## Chlorocebus sabaeus APBB2 (Amyloid beta precursor protein binding family B member 2)

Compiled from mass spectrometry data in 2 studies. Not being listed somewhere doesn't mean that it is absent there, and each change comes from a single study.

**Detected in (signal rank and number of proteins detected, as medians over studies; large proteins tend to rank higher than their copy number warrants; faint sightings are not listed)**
COS-7 cells: no. 4500 of 7900 (1 study)
Vero E6 cells: no. 4000 of 6100 (1 study)

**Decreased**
SARS-CoV-2 infection (24 h) vs mock, in Vero E6 African green monkey kidney cells: 1.4-fold (n=3)